SCO2592 – Exopolysaccharide phosphotransferase SCO2592 in Streptomyces coelicolor

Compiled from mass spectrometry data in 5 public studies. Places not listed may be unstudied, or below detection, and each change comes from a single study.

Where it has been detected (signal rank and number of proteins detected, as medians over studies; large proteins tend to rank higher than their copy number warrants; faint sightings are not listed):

cultured cells; #450 of 1900 (4 studies, 120 to 1200)

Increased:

strain 2H1A vs wild type — Streptomyces coelicolor colonies grown on SFM agar — 4.2x (n=3)
strain 2H1I vs wild type — Streptomyces coelicolor colonies grown on SFM agar — 4.8x (n=3)
strain 8H1B vs wild type — Streptomyces coelicolor colonies grown on SFM agar — 2x (n=3)
strain 9H1A vs wild type — Streptomyces coelicolor colonies grown on SFM agar — 5.3x (n=3)
strain 9H1B vs wild type — Streptomyces coelicolor colonies grown on SFM agar — 1.7x (n=3)

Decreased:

41 h vs 29 h after inoculation (after vs before phosphate depletion) — mycelium of Streptomyces coelicolor M145 from batch fermentations — 1.7x (n=3)
65 h vs 33 h after inoculation (after vs before phosphate depletion) — mycelium of Streptomyces coelicolor M1152 from batch fermentations — 2.3x (n=3)
tetracycline (0.25 µg/ml, 2 h) vs untreated, in wild type — 70S ribosome fractions from wild-type Streptomyces coelicolor A3(2) cells — 1.6x (n=4)